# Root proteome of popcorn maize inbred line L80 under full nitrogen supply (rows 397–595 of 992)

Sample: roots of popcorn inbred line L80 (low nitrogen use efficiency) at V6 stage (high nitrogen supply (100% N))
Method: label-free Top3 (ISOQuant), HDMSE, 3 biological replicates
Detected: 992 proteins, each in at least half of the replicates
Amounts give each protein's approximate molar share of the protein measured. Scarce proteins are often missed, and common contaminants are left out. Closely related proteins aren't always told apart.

| rank | gene | description | share (%) |
| --- | --- | --- | --- |
| 397 | LOC541795 | Voltage-dependent anion channel protein1b | 0.075 |
| 398 | LOC100284247 | Putative mitochondrial-processing peptidase subunit alpha-2 chloroplastic/mitochondrial | 0.075 |
| 399 | LOC542357 | Proliferating cell nuclear antigen | 0.075 |
| 400 | LOC100285986 | Proteasome subunit alpha type | 0.074 |
| 401 | PHI1 | Glucose-6-phosphate isomerase, cytosolic | 0.074 |
| 402 | LOC542725 | RRM domain-containing protein | 0.074 |
| 403 | LOC100282671 | T-complex protein 1 subunit epsilon | 0.074 |
| 404 | LOC100192102 | GDP-mannose 35-epimerase | 0.074 |
| 405 | LOC100283716 | T-complex protein 1 subunit alpha | 0.073 |
| 406 | LOC103654814 | Coatomer subunit beta' | 0.073 |
| 407 | atp4 | ATP synthase protein MI25 | 0.073 |
| 408 | LOC100383446 | Coatomer subunit beta | 0.072 |
| 409 | LOC100282600 | Transmembrane 9 superfamily member | 0.072 |
| 410 | LOC100216593 | Eukaryotic translation initiation factor 3 subunit B | 0.072 |
| 411 | LOC100502035 | Polyadenylate-binding protein | 0.072 |
| 412 | ZEAMMB73_Zm00001d038085 | Protein RETICULATA-RELATED 4 chloroplastic | 0.071 |
| 413 | LOC100193000 | Triose-phosphate isomerase | 0.071 |
| 414 | LOC100383778 | Thaumatin-like protein | 0.071 |
| 415 | LOC103633658 | Pathogenesis-related protein 1 | 0.071 |
| 416 | LOC103635138 | H(+)-exporting diphosphatase | 0.07 |
| 417 | LOC100283910 | Metal transporter Nramp3 | 0.07 |
| 418 | LOC100282099 | PRA1 family protein | 0.07 |
| 419 | ZEAMMB73_Zm00001d028426 | 40S ribosomal protein S20-1 | 0.07 |
| 420 | PEP4 | Phosphoenolpyruvate carboxylase 2 | 0.069 |
| 421 | LOC542166 | 4-coumarate--CoA ligase | 0.069 |
| 422 | LOC100502231 | Plasma membrane ATPase | 0.069 |
| 423 | LOC100194303 | RRM domain-containing protein | 0.069 |
| 424 | LOC103637845 | C2 domain-containing protein | 0.069 |
| 425 | LOC103635381 | Peroxidase | 0.068 |
| 426 | LOC100216993 | Rhomboid-like protein 19 | 0.068 |
| 427 | LOC100278982 | Protein kinase domain-containing protein | 0.068 |
| 428 | LOC100273121 | Carboxypeptidase | 0.068 |
| 429 | LOC100274535 | Ras-related protein RABH1b | 0.068 |
| 430 | LOC107546759 | Peroxidase | 0.067 |
| 431 | LOC100284362 | Aspartic proteinase A1 | 0.067 |
| 432 | LOC103650330 | Beta-glucosidase 17 | 0.067 |
| 433 | LOC100382844 | Gamma carbonic anhydrase 2 mitochondrial | 0.066 |
| 434 | LOC100280688 | D-3-phosphoglycerate dehydrogenase | 0.066 |
| 435 | LOC103639000 | 5-pentadecatrienyl resorcinol O-methyltransferase | 0.066 |
| 436 | LOC100283354 | Prolyl carboxypeptidase like protein | 0.065 |
| 437 | LOC100283475 | Peptidyl-prolyl cis-trans isomerase | 0.065 |
| 438 | LOC100279283 | Sucrose hydrolase | 0.065 |
| 439 | LOC100272622 | Ras-related protein Rab7 | 0.065 |
| 440 | LOC100283088 | Glycosyltransferase | 0.065 |
| 441 | LOC100285409 | ABC transmembrane type-1 domain-containing protein | 0.065 |
| 442 | CEBIP_0 | Chitin elicitor-binding protein | 0.064 |
| 443 | LOC100273868 | ATP citrate synthase | 0.064 |
| 444 | LOC100217203 | Serine/arginine-rich-splicing factor SR34-like | 0.064 |
| 445 | LOC103654691 | 3-hydroxybutyryl-CoA epimerase | 0.063 |
| 446 | LOC100284967 | VWFA domain-containing protein | 0.063 |
| 447 | LOC100383209 | valine--tRNA ligase | 0.063 |
| 448 | A0A804M2Q3 | Microsomal glutathione S-transferase 3 | 0.063 |
| 449 | GDH1 | Glutamate dehydrogenase | 0.063 |
| 450 | LOC103645585 | Translational activator GCN1 | 0.063 |
| 451 | A0A804UHV0 | Phenylalanine ammonia-lyase | 0.063 |
| 452 | LOC100283015 | S-methyl-5-thioribose kinase | 0.063 |
| 453 | nad1 | NADH-ubiquinone oxidoreductase chain 1 | 0.063 |
| 454 | LOC100217188 | Heat shock 70 kDa protein 14 | 0.063 |
| 455 | LOC103638152 | LIMR family protein | 0.063 |
| 456 | LOC542115 | Lactoylglutathione lyase | 0.062 |
| 457 | LOC103643996 | Aluminum induced protein with YGL and LRDR motifs | 0.062 |
| 458 | LOC103647877 | Peroxidase | 0.062 |
| 459 | ZEAMMB73_Zm00001d022277 | TolB protein-related | 0.062 |
| 460 | LOC100193617 | Importin N-terminal domain-containing protein | 0.062 |
| 461 | LOC100274554 | Alpha-galactosidase | 0.062 |
| 462 | ZEAMMB73_Zm00001d038792 | Phosphotransferase | 0.061 |
| 463 | ZEAMMB73_Zm00001d031657 | Purple acid phosphatase | 0.061 |
| 464 | LOC100383847 | oxoglutarate dehydrogenase (succinyl-transferring) | 0.061 |
| 465 | P80608 | Cysteine synthase | 0.061 |
| 466 | PDIL1-1 | Protein disulfide-isomerase | 0.061 |
| 467 | LOC100280420 | Ketose-bisphosphate aldolase class-II family protein | 0.061 |
| 468 | LOC100273454 | Enoyl reductase (ER) domain-containing protein | 0.061 |
| 469 | LOC103647744 | V-ATPase_H_C domain-containing protein | 0.06 |
| 470 | LOC100193519 | Enoyl-[acyl-carrier-protein] reductase [NADH] chloroplastic | 0.06 |
| 471 | LOC100285661 | Acyl-coenzyme A oxidase | 0.06 |
| 472 | LOC100284805 | HXXXD-type acyl-transferase family protein | 0.06 |
| 473 | GLSF | Ferredoxin-dependent glutamate synthase, chloroplastic | 0.06 |
| 474 | LOC100281960 | 60S ribosomal protein L12 | 0.059 |
| 475 | LOC100284460 | Tobamovirus multiplication protein 2A | 0.059 |
| 476 | LOC100274585 | Dirigent protein | 0.059 |
| 477 | atp8 | H(+)-transporting two-sector ATPase | 0.059 |
| 478 | LOC100191456 | T-complex protein 1 subunit delta | 0.059 |
| 479 | LOC100284590 | Patellin-3-like | 0.059 |
| 480 | LOC100286091 | Caffeoyl-CoA O-methyltransferase 1 | 0.059 |
| 481 | LOC100280289 | SecY protein transport family protein | 0.058 |
| 482 | LOC100273624 | Tropinone reductase-like protein | 0.058 |
| 483 | A0A804N6L9 | Alpha-galactosidase | 0.058 |
| 484 | LOC103636185 | glutamate synthase (NADH) | 0.058 |
| 485 | LOC100286342 | Proteasome subunit beta | 0.058 |
| 486 | LOC100384739 | Putative nucleolar protein 5-1 | 0.057 |
| 487 | LOC100284817 | Phosphoserine aminotransferase | 0.057 |
| 488 | LOC100280155 | Phospholipase D | 0.057 |
| 489 | LOC100283246 | Peptidase beta subunit | 0.057 |
| 490 | LOC100273428 | Malate dehydrogenase | 0.057 |
| 491 | ZEAMMB73_Zm00001d028367 | Purple acid phosphatase | 0.056 |
| 492 | LOC100192461 | Serine hydroxymethyltransferase | 0.056 |
| 493 | LOC100502086 | Tubulin beta chain | 0.056 |
| 494 | LOC100194138 | Coatomer subunit gamma | 0.056 |
| 495 | LOC100304392 | Cation/H(+) antiporter 19 | 0.056 |
| 496 | LOC100383248 | DEAD-box ATP-dependent RNA helicase 14 | 0.056 |
| 497 | LOC100191806 | Proteasome subunit beta | 0.055 |
| 498 | PFP-ALPHA | Pyrophosphate--fructose 6-phosphate 1-phosphotransferase subunit alpha | 0.055 |
| 499 | LOC100285908 | 4-coumarate--CoA ligase | 0.055 |
| 500 | LOC100283101 | 60S ribosomal protein L18a | 0.055 |
| 501 | A0A804LU49 | 60S ribosomal protein L7a | 0.055 |
| 502 | PER70 | Peroxidase 70 | 0.054 |
| 503 | LOC541810 | Coatomer subunit delta | 0.054 |
| 504 | LOC100278140 | Mitochondrial Rho GTPase | 0.054 |
| 505 | LOC100191365 | Pyruvate kinase | 0.054 |
| 506 | LOC100281891 | Glycosyltransferase | 0.053 |
| 507 | LOC100191540 | Pro-resilin | 0.053 |
| 508 | LOC100381760 | ATP citrate synthase | 0.053 |
| 509 | LOC100191320 | CCT-beta | 0.053 |
| 510 | LOC100501115 | Transmembrane 9 superfamily member | 0.053 |
| 511 | A0A804QBI8 | Transmembrane 9 superfamily member | 0.053 |
| 512 | LOC100282286 | Oligosaccharide transporter | 0.053 |
| 513 | LOC100282529 | Dirigent protein | 0.052 |
| 514 | LOC100383873 | Cullin-associated NEDD8-dissociated protein 1 | 0.052 |
| 515 | LOC542483 | Pyruvate dehydrogenase E1 component subunit beta | 0.052 |
| 516 | LOC100217141 | Purple acid phosphatase | 0.052 |
| 517 | LOC100284286 | Succinate--CoA ligase | 0.052 |
| 518 | ZEAMMB73_Zm00001d039748 | Pollen Ole e 1 allergen and extensin family protein | 0.052 |
| 519 | LOC100283613 | SEC13-related protein | 0.052 |
| 520 | LOC100285769 | 60S ribosomal protein L30 | 0.052 |
| 521 | LOC103626513 | Translationally controlled tumor1 | 0.051 |
| 522 | LOC100274499 | GroES-like zinc-binding alcohol dehydrogenase family protein | 0.051 |
| 523 | ZEAMMB73_Zm00001d028887 | Nicotianamine synthase | 0.051 |
| 524 | LOC100383926 | Calcium-transporting ATPase | 0.051 |
| 525 | LOC100280449 | Pyrophosphate--fructose 6-phosphate 1-phosphotransferase subunit alpha | 0.051 |
| 526 | PER1 | Peroxidase 1 | 0.05 |
| 527 | LOC103629163 | acetylornithine transaminase | 0.05 |
| 528 | LOC100274092 | Dolichyl-diphosphooligosaccharide--protein glycosyltransferase 48 kDa subunit | 0.05 |
| 529 | ZmpDCT2 | Dicarboxylic acid transporter2 | 0.05 |
| 530 | LOC542459 | S-(hydroxymethyl)glutathione dehydrogenase | 0.05 |
| 531 | A0A804MTB6 | PEROXIDASE_4 domain-containing protein | 0.05 |
| 532 | LOC100381466 | Putative elongation factor 1-gamma 2 | 0.05 |
| 533 | LOC542395 | Tubulin alpha chain | 0.05 |
| 534 | LOC100274472 | Glutamate-oxaloacetate transaminase5 | 0.05 |
| 535 | LOC100279587 | Phosphotransferase | 0.05 |
| 536 | LOC100191841 | Isocitrate dehydrogenase | 0.05 |
| 537 | LOC103633515 | Protein transport protein SEC31 homolog B | 0.05 |
| 538 | LOC100279472 | E1 ubiquitin-activating enzyme | 0.05 |
| 539 | LOC100282199 | Chorismate synthase | 0.05 |
| 540 | LOC103654563 | Protein TPLATE | 0.049 |
| 541 | LOC100273853 | H/ACA ribonucleoprotein complex subunit | 0.049 |
| 542 | LOC100286294 | 40S ribosomal protein S14 | 0.049 |
| 543 | LOC103633480 | Peroxidase | 0.049 |
| 544 | LOC100192909 | Coatomer subunit alpha | 0.049 |
| 545 | LOC100279332 | Aminomethyltransferase | 0.049 |
| 546 | LOC100282612 | PCI domain-containing protein | 0.049 |
| 547 | LOC100384351 | Coatomer subunit alpha | 0.049 |
| 548 | A0A804QN37 | ATP synthase subunit beta | 0.049 |
| 549 | LOC103630517 | Putative leucine-rich repeat receptor-like protein kinase family protein | 0.048 |
| 550 | LOC110566978 | Germin-like protein | 0.048 |
| 551 | LOC100285894 | PEROXIDASE_4 domain-containing protein | 0.048 |
| 552 | LOC100282052 | Glutaredoxin-dependent peroxiredoxin | 0.048 |
| 553 | LOC100382290 | Tubulin beta chain | 0.048 |
| 554 | LOC100502020 | Fructose-bisphosphate aldolase | 0.048 |
| 555 | LOC100283889 | Pyruvate dehydrogenase E1 component subunit alpha | 0.048 |
| 556 | LOC100274264 | Malate dehydrogenase | 0.048 |
| 557 | LOC100502399 | Ribose-phosphate pyrophosphokinase 4 | 0.048 |
| 558 | RP-P0 | Large ribosomal subunit protein uL10 | 0.048 |
| 559 | LOC100279926 | Shepherd-like1 | 0.047 |
| 560 | LOC100272685 | Translocon-associated protein subunit beta | 0.047 |
| 561 | LOC100282918 | 40S ribosomal protein SA | 0.047 |
| 562 | LOC100286168 | Stromal 70 kDa heat shock-related protein, chloroplastic | 0.047 |
| 563 | LOC732806 | Restorer of fertility2 | 0.047 |
| 564 | LOC100284305 | ADP/ATP translocase | 0.047 |
| 565 | LOC100193477 | T-complex protein 1 subunit zeta | 0.047 |
| 566 | LOC100191638 | Late embryogenesis abundant protein group 2 | 0.047 |
| 567 | LOC100382424 | Acyl-coenzyme A oxidase | 0.047 |
| 568 | glossy8 | B-keto acyl reductase | 0.047 |
| 569 | LOC542334 | Adenylosuccinate synthetase, chloroplastic | 0.047 |
| 570 | LOC100282970 | Enoyl reductase (ER) domain-containing protein | 0.047 |
| 571 | LOC100384793 | alanine transaminase | 0.047 |
| 572 | A0A804LYW0 | Nucleolin 1-like | 0.047 |
| 573 | LOC103627215 | TUDOR-SN protein 1 | 0.047 |
| 574 | SAG | Senescence associated protein | 0.046 |
| 575 | LOC100193705 | alanine transaminase | 0.046 |
| 576 | LOC100384478 | HATPase_c domain-containing protein | 0.046 |
| 577 | ZEAMMB73_Zm00001d013809 | Protein DETOXIFICATION | 0.046 |
| 578 | LOC103627913 | DEAD-box ATP-dependent RNA helicase 34 | 0.046 |
| 579 | LOC100272866 | PABS domain-containing protein | 0.046 |
| 580 | ZEAMMB73_Zm00001d009948 | Heat shock 70 kDa protein 14 | 0.046 |
| 581 | LOC103639131 | Nop domain-containing protein | 0.046 |
| 582 | LOC103627063 | Monosaccharide-sensing protein 2 | 0.046 |
| 583 | LOC100272475 | Eukaryotic translation initiation factor 3 subunit C | 0.046 |
| 584 | LOC100285927 | Auxin-responsive family protein | 0.046 |
| 585 | LOC541990 | glutathione transferase | 0.045 |
| 586 | LOC100281978 | Transmembrane 9 superfamily member | 0.045 |
| 587 | LOC103639290 | Calcium pump3 | 0.045 |
| 588 | LOC100273774 | isoleucine--tRNA ligase | 0.045 |
| 589 | LOC103645748 | K(+) efflux antiporter 2 chloroplastic | 0.045 |
| 590 | LOC103625973 | Heat shock 70 kDa protein 6 chloroplastic | 0.045 |
| 591 | LOC103630277 | Importin subunit beta-1-like | 0.045 |
| 592 | ZEAMMB73_Zm00001d008619 | Triose phosphate isomerase3 | 0.045 |
| 593 | LOC100282567 | Eukaryotic translation initiation factor 6 | 0.044 |
| 594 | LOC100216955 | NDR1/HIN1-like 1 | 0.044 |
| 595 | LOC100282503 | L-lactate dehydrogenase | 0.044 |